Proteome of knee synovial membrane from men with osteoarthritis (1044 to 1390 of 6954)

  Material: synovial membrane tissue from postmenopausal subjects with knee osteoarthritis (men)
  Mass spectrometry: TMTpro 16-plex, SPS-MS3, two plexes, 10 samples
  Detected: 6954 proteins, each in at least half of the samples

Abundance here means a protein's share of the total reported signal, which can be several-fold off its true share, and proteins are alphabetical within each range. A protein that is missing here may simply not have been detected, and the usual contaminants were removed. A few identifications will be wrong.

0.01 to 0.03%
AAMDC (Mth938 domain-containing protein); AASS (Alpha-aminoadipic semialdehyde synthase, mitochondrial); ABCA8 (ABC-type organic anion transporter ABCA8); ABCE1 (ATP-binding cassette sub-family E member 1); ABCF1 (ATP-binding cassette sub-family F member 1); ABCF2 (ATP-binding cassette sub-family F member 2); ABLIM1 (Actin-binding LIM protein 1); ACADS (Short-chain specific acyl-CoA dehydrogenase, mitochondrial); ACAP2 (Arf-GAP with coiled-coil, ANK repeat and PH domain-containing protein 2); ACIN1 (Apoptotic chromatin condensation inducer in the nucleus).
ACOT2 (Acyl-coenzyme A thioesterase 2, mitochondrial); ACSF2 (Medium-chain acyl-CoA ligase ACSF2, mitochondrial); ADK (Adenosine kinase); ADPRS (ADP-ribosylhydrolase ARH3); ADSL (Adenylosuccinate lyase); AEBP1 (Adipocyte enhancer-binding protein 1); AIFM1 (Apoptosis-inducing factor 1, mitochondrial); AIP (AH receptor-interacting protein); AKAP13 (A-kinase anchor protein 13); AKT2 (RAC-beta serine/threonine-protein kinase).
ALDH18A1 (Delta-1-pyrroline-5-carboxylate synthase); ALDH1L1 (Cytosolic 10-formyltetrahydrofolate dehydrogenase); ANGPTL2 (Angiopoietin-related protein 2); ANK2 (Ankyrin-2); AP1G1 (AP-1 complex subunit gamma-1); AP1M1 (AP-1 complex subunit mu-1); API5 (Apoptosis inhibitor 5); APOL1 (Apolipoprotein L1); ARHGEF12 (Rho guanine nucleotide exchange factor 12); ASAH1 (Acid ceramidase).
ASAP1 (Arf-GAP with SH3 domain, ANK repeat and PH domain-containing protein 1); ASAP2 (Arf-GAP with SH3 domain, ANK repeat and PH domain-containing protein 2); ASL (Argininosuccinate lyase); ATP13A1 (Endoplasmic reticulum transmembrane helix translocase); ATP2B4 (Plasma membrane calcium-transporting ATPase 4); ATP6V1C1 (V-type proton ATPase subunit C 1); ATP6V1H (V-type proton ATPase subunit H); ATXN2L (Ataxin-2-like protein); BCAP29 (B-cell receptor-associated protein 29); BCAT2 (Branched-chain-amino-acid aminotransferase, mitochondrial).
BCLAF1 (Bcl-2-associated transcription factor 1); BDH2 (Dehydrogenase/reductase SDR family member 6); BICD2 (Protein bicaudal D homolog 2); BIN1 (Myc box-dependent-interacting protein 1); BLMH (Bleomycin hydrolase); C1R (Complement C1r subcomponent); CALU (Calumenin); CAPS (Calcyphosin); CBR1 (Carbonyl reductase [NADPH] 1); CCDC47 (PAT complex subunit CCDC47).
CCDC88A (Girdin); CD59 (CD59 glycoprotein); CDC37 (Hsp90 co-chaperone Cdc37); CDK5RAP3 (CDK5 regulatory subunit-associated protein 3); CFL2 (Cofilin-2); CHCHD3 (MICOS complex subunit MIC19); CHD4 (Chromodomain-helicase-DNA-binding protein 4); CHMP3 (Charged multivesicular body protein 3); CHMP4B (Charged multivesicular body protein 4b); CIRBP (Cold-inducible RNA-binding protein).
CISD2 (CDGSH iron-sulfur domain-containing protein 2); CLCC1 (Chloride channel CLIC-like protein 1); CLIC4 (Chloride intracellular channel protein 4); CLIP2 (CAP-Gly domain-containing linker protein 2); CLTA (Clathrin light chain A); CMAS (N-acylneuraminate cytidylyltransferase); CNBP (CCHC-type zinc finger nucleic acid binding protein); COL16A1 (Collagen alpha-1(XVI) chain); COL5A1 (Collagen alpha-1(V) chain); COPS4 (COP9 signalosome complex subunit 4).
COX5B (Cytochrome c oxidase subunit 5B, mitochondrial); CPT1A (Carnitine O-palmitoyltransferase 1, liver isoform); CPT2 (Carnitine O-palmitoyltransferase 2, mitochondrial); CRAT (Carnitine O-acetyltransferase); CROCC (Rootletin); CSK (Tyrosine-protein kinase CSK); CTSB (Cathepsin B); CUL1 (Cullin-1); CUL2 (Cullin-2); CUX1 (Homeobox protein cut-like 1).
CYB5R1 (NADH-cytochrome b5 reductase 1); CYCS (Cytochrome c); CYP1B1 (Cytochrome P450 1B1); DBN1 (Drebrin); DCTN3 (Dynactin subunit 3); DCTN4 (Dynactin subunit 4); DDX42 (ATP-dependent RNA helicase DDX42); DERA (Deoxyribose-phosphate aldolase); DHX15 (ATP-dependent RNA helicase DHX15); DNAJA1 (DnaJ homolog subfamily A member 1).
DNAJC8 (DnaJ homolog subfamily C member 8); DNPEP (Aspartyl aminopeptidase); DOCK7 (Dedicator of cytokinesis protein 7); DYNC1LI1 (Cytoplasmic dynein 1 light intermediate chain 1); DYNC1LI2 (Cytoplasmic dynein 1 light intermediate chain 2); DYSF (Dysferlin); ECE1 (Endothelin-converting enzyme 1); EGFR (Epidermal growth factor receptor); EHD1 (EH domain-containing protein 1); EIF3H (Eukaryotic translation initiation factor 3 subunit H).
EIF4A2 (Eukaryotic initiation factor 4A-II); EIF5 (Eukaryotic translation initiation factor 5); ELMO1 (Engulfment and cell motility protein 1); ELOB (Elongin-B); EML2 (Echinoderm microtubule-associated protein-like 2); EML3 (Echinoderm microtubule-associated protein-like 3); EML4 (Echinoderm microtubule-associated protein-like 4); ENAH (Protein enabled homolog); EPS8 (Epidermal growth factor receptor kinase substrate 8); ERAP2 (Endoplasmic reticulum aminopeptidase 2).
ERP44 (Endoplasmic reticulum resident protein 44); ESD (S-formylglutathione hydrolase); ESYT2 (Extended synaptotagmin-2); ETF1 (Eukaryotic peptide chain release factor subunit 1); ETFDH (Electron transfer flavoprotein-ubiquinone oxidoreductase, mitochondrial); EXOC2 (Exocyst complex component 2); EXOC8 (Exocyst complex component 8); FAM114A1 (Protein NOXP20); FAM114A2 (Protein FAM114A2); FAP (Prolyl endopeptidase FAP).
FBL (rRNA 2'-O-methyltransferase fibrillarin); FDPS (Farnesyl pyrophosphate synthase); FILIP1L (Filamin A-interacting protein 1-like); FKBP15 (FK506-binding protein 15); FKBP4 (Peptidyl-prolyl cis-trans isomerase FKBP4); FMNL1 (Formin-like protein 1); FOLR2 (Folate receptor beta); GALNT2 (Polypeptide N-acetylgalactosaminyltransferase 2); GAPVD1 (GTPase-activating protein and VPS9 domain-containing protein 1); GBF1 (Golgi-specific brefeldin A-resistance guanine nucleotide exchange factor 1).
GDI1 (Rab GDP dissociation inhibitor alpha); GIMAP4 (GTPase IMAP family member 4); GMPS (GMP synthase [glutamine-hydrolyzing]); GNA13 (Guanine nucleotide-binding protein subunit alpha-13); GNAS (Guanine nucleotide-binding protein G(s) subunit alpha isoforms XLas); GNB1 (Guanine nucleotide-binding protein G(I)/G(S)/G(T) subunit beta-1); GOPC (Golgi-associated PDZ and coiled-coil motif-containing protein); GOT1 (Aspartate aminotransferase, cytoplasmic); GPNMB (Transmembrane glycoprotein NMB); GSTK1 (Glutathione S-transferase kappa 1).
GYG1 (Glycogenin-1); H1-4 (Histone H1.4); HEBP1 (Heme-binding protein 1); HEBP2 (Heme-binding protein 2); HECTD1 (E3 ubiquitin-protein ligase HECTD1); HEXB (Beta-hexosaminidase subunit beta); HMGN4 (High mobility group nucleosome-binding domain-containing protein 4); HMOX2 (Heme oxygenase 2); HNRNPDL (Heterogeneous nuclear ribonucleoprotein D-like); HNRNPUL1 (Heterogeneous nuclear ribonucleoprotein U-like protein 1).
HPRT1 (Hypoxanthine-guanine phosphoribosyltransferase); HSD17B12 (Very-long-chain 3-oxoacyl-CoA reductase); HSPA12A (Heat shock 70 kDa protein 12A); HSPA12B (Heat shock 70 kDa protein 12B); HSPB6 (Heat shock protein beta-6); HSPH1 (Heat shock protein 105 kDa); IDE (Insulin-degrading enzyme); IGLL5 (Immunoglobulin lambda-like polypeptide 5); ITGA6 (Integrin alpha-6); ITGB5 (Integrin beta-5).
ITIH5 (Inter-alpha-trypsin inhibitor heavy chain H5); KHDRBS1 (KH domain-containing, RNA-binding, signal transduction-associated protein 1); KIF13B (Kinesin-like protein KIF13B); LARP1 (La-related protein 1); LNPK (Endoplasmic reticulum junction formation protein lunapark); LONP1 (Lon protease homolog, mitochondrial); LRBA (Lipopolysaccharide-responsive and beige-like anchor protein); LTF (Lactotransferrin); MACROH2A2 (Core histone macro-H2A.2); MAGED2 (Melanoma-associated antigen D2).
MAOB (Amine oxidase [flavin-containing] B); MAP1S (Microtubule-associated protein 1S); MAPRE2 (Microtubule-associated protein RP/EB family member 2); MFN2 (Mitofusin-2); MMP2 (72 kDa type IV collagenase); MNDA (Myeloid cell nuclear differentiation antigen); MRE11 (Double-strand break repair protein MRE11); MTA2 (Metastasis-associated protein MTA2); MTCH1 (Mitochondrial carrier homolog 1); MTCH2 (Mitochondrial carrier homolog 2).
MX1 (Interferon-induced GTP-binding protein Mx1); MYBBP1A (Myb-binding protein 1A); MYO1E (Unconventional myosin-Ie); NAGK (N-acetyl-D-glucosamine kinase); NAPA (Alpha-soluble NSF attachment protein); NAPG (Gamma-soluble NSF attachment protein); NARS1 (Asparagine--tRNA ligase, cytoplasmic); NAT10 (RNA cytidine acetyltransferase); NAXE (NAD(P)H-hydrate epimerase); NBAS (NBAS subunit of NRZ tethering complex).
NCF2 (Neutrophil cytosol factor 2); NDRG1 (Protein NDRG1); NDRG2 (Protein NDRG2); NDUFA10 (NADH dehydrogenase [ubiquinone] 1 alpha subcomplex subunit 10, mitochondrial); NDUFS2 (NADH dehydrogenase [ubiquinone] iron-sulfur protein 2, mitochondrial); NEK9 (Serine/threonine-protein kinase Nek9); NELFB (Negative elongation factor B); NEXN (Nexilin); NFIC (Nuclear factor 1 C-type); NHERF1 (Na(+)/H(+) exchange regulatory cofactor NHE-RF1).
NIPSNAP3A (Protein NipSnap homolog 3A); NNMT (Nicotinamide N-methyltransferase); NOP56 (Nucleolar protein 56); NRP1 (Neuropilin-1); NSFL1C (NSFL1 cofactor p47); NUDT5 (ADP-sugar pyrophosphatase); NUP107 (Nuclear pore complex protein Nup107); NUP153 (Nuclear pore complex protein Nup153); NUP155 (Nuclear pore complex protein Nup155); NUP214 (Nuclear pore complex protein Nup214).
NUP54 (Nucleoporin p54); OLFML3 (Olfactomedin-like protein 3); P4HA1 (Prolyl 4-hydroxylase subunit alpha-1); PAICS (Bifunctional phosphoribosylaminoimidazole carboxylase/phosphoribosylaminoimidazole succinocarboxamide synthetase); PALM2AKAP2 (PALM2-AKAP2 fusion protein); PAPSS2 (Bifunctional 3'-phosphoadenosine 5'-phosphosulfate synthase 2); PARP14 (Protein mono-ADP-ribosyltransferase PARP14); PARVA (Alpha-parvin); PBXIP1 (Pre-B-cell leukemia transcription factor-interacting protein 1); PCMT1 (Protein-L-isoaspartate(D-aspartate) O-methyltransferase).
PDXK (Pyridoxal kinase); PGM3 (Phosphoacetylglucosamine mutase); PHYKPL (5-phosphohydroxy-L-lysine phospho-lyase); PI4KA (Phosphatidylinositol 4-kinase alpha); PITPNA (Phosphatidylinositol transfer protein alpha isoform); PITPNB (Phosphatidylinositol transfer protein beta isoform); PLA2G2A (Phospholipase A2, membrane associated); PLAA (Phospholipase A-2-activating protein); PLCD1 (1-phosphatidylinositol 4,5-bisphosphate phosphodiesterase delta-1); PLCG2 (1-phosphatidylinositol 4,5-bisphosphate phosphodiesterase gamma-2).
PLOD1 (Procollagen-lysine,2-oxoglutarate 5-dioxygenase 1); PMPCA (Mitochondrial-processing peptidase subunit alpha); PNPT1 (Polyribonucleotide nucleotidyltransferase 1, mitochondrial); POR (NADPH--cytochrome P450 reductase); PPFIA1 (Liprin-alpha-1); PRKAA1 (5'-AMP-activated protein kinase catalytic subunit alpha-1); PRKCD (Protein kinase C delta type); PRMT1 (Protein arginine N-methyltransferase 1); PRPF19 (Pre-mRNA-processing factor 19); PRPF40A (Pre-mRNA-processing factor 40 homolog A).
PRRC2C (Protein PRRC2C); PSMA5 (Proteasome subunit alpha type-5); PSMC4 (26S proteasome regulatory subunit 6B); PSMC5 (26S proteasome regulatory subunit 8); PSMC6 (26S proteasome regulatory subunit 10B); PSMD12 (26S proteasome non-ATPase regulatory subunit 12); PSMD5 (26S proteasome non-ATPase regulatory subunit 5); PSMD9 (26S proteasome non-ATPase regulatory subunit 9); PSME2 (Proteasome activator complex subunit 2); PTER (N-acetyltaurine hydrolase).
PTGES3 (Prostaglandin E synthase 3); PTPA (Serine/threonine-protein phosphatase 2A activator); PTPN12 (Tyrosine-protein phosphatase non-receptor type 12); RAB10 (Ras-related protein Rab-10); RAB1A (Ras-related protein Rab-1A); RAB3GAP2 (Rab3 GTPase-activating protein non-catalytic subunit); RABGAP1 (Rab GTPase-activating protein 1); RAC1 (Ras-related C3 botulinum toxin substrate 1); RANGAP1 (Ran GTPase-activating protein 1); RETSAT (All-trans-retinol 13,14-reductase).
RPA1 (Replication protein A 70 kDa DNA-binding subunit); RPL10 (Large ribosomal subunit protein uL16); RPL10A (Large ribosomal subunit protein uL1); RPL18 (Large ribosomal subunit protein eL18); RPL24 (Large ribosomal subunit protein eL24); RPL27 (Large ribosomal subunit protein eL27); RPL30 (Large ribosomal subunit protein eL30); RPL38 (Large ribosomal subunit protein eL38); RPS11 (Small ribosomal subunit protein uS17); RPS13 (Small ribosomal subunit protein uS15).
RPS16 (Small ribosomal subunit protein uS9); RPS17 (Small ribosomal subunit protein eS17); RPS24 (Small ribosomal subunit protein eS24); RPS7 (Small ribosomal subunit protein eS7); RTN4 (Reticulon-4); S100A11 (Protein S100-A11); SEC22B (Vesicle-trafficking protein SEC22b); SEC23IP (SEC23-interacting protein); SEC24D (Protein transport protein Sec24D); SERBP1 (SERPINE1 mRNA-binding protein 1).
SERPINB6 (Serpin B6); SERPINB9 (Serpin B9); SF3B2 (Splicing factor 3B subunit 2); SH3BGRL (Adapter SH3BGRL); SH3GLB1 (Endophilin-B1); SH3GLB2 (Endophilin-B2); SLC25A11 (Mitochondrial 2-oxoglutarate/malate carrier protein); SLFN5 (Schlafen family member 5); SMARCA2 (SWI/SNF-related matrix-associated actin-dependent regulator of chromatin subfamily A member 2); SMCHD1 (Structural maintenance of chromosomes flexible hinge domain-containing protein 1).
SMOC1 (SPARC-related modular calcium-binding protein 1); SNCA (Alpha-synuclein); SNRPA (U1 small nuclear ribonucleoprotein A); SNX4 (Sorting nexin-4); SORBS3 (Vinexin); SORD (Sorbitol dehydrogenase); SQOR (Sulfide:quinone oxidoreductase, mitochondrial); SRP54 (Signal recognition particle subunit SRP54); SRP9 (Signal recognition particle 9 kDa protein); SRSF1 (Serine/arginine-rich splicing factor 1).
SSBP1 (Single-stranded DNA-binding protein, mitochondrial); STAT6 (Signal transducer and activator of transcription 6); STEAP4 (Metalloreductase STEAP4); STIM1 (Stromal interaction molecule 1); STK10 (Serine/threonine-protein kinase 10); STUB1 (E3 ubiquitin-protein ligase CHIP); STX7 (Syntaxin-7); STXBP1 (Syntaxin-binding protein 1); SUCLG1 (Succinate--CoA ligase [ADP/GDP-forming] subunit alpha, mitochondrial); TARDBP (TAR DNA-binding protein 43).
TATDN1 (Deoxyribonuclease TATDN1); TBC1D15 (TBC1 domain family member 15); TBL2 (Transducin beta-like protein 2); TFG (Protein TFG); TFRC (Transferrin receptor protein 1); THBS1 (Thrombospondin-1); TJP2 (Tight junction protein 2); TKFC (Triokinase/FMN cyclase); TMOD1 (Tropomodulin-1); TMT1A (Thiol S-methyltransferase TMT1A).
TNS2 (Tensin-2); TOP1 (DNA topoisomerase 1); TRIM47 (E3 ubiquitin-protein ligase TRIM47); TRIP10 (Cdc42-interacting protein 4); TSNAX (Translin-associated protein X); TUBA4A (Tubulin alpha-4A chain); TUBB4B (Tubulin beta-4B chain); TWF2 (Twinfilin-2); TXNL1 (Thioredoxin-like protein 1); TXNRD1 (Thioredoxin reductase 1, cytoplasmic).
UAP1 (UDP-N-acetylhexosamine pyrophosphorylase); UMPS (Uridine 5'-monophosphate synthase); USP15 (Ubiquitin carboxyl-terminal hydrolase 15); VASP (Vasodilator-stimulated phosphoprotein); VAV1 (Proto-oncogene vav); VDAC3 (Non-selective voltage-gated ion channel VDAC3); VIT (Vitrin); VPS33A (Vacuolar protein sorting-associated protein 33A); VPS33B (Vacuolar protein sorting-associated protein 33B); VPS45 (Vacuolar protein sorting-associated protein 45).
VPS50 (Syndetin); VWA5A (von Willebrand factor A domain-containing protein 5A); WASHC5 (WASH complex subunit 5); XPNPEP1 (Xaa-Pro aminopeptidase 1); YWHAB (14-3-3 protein beta/alpha); YWHAQ (14-3-3 protein theta); ZZEF1 (Zinc finger ZZ-type and EF-hand domain-containing protein 1).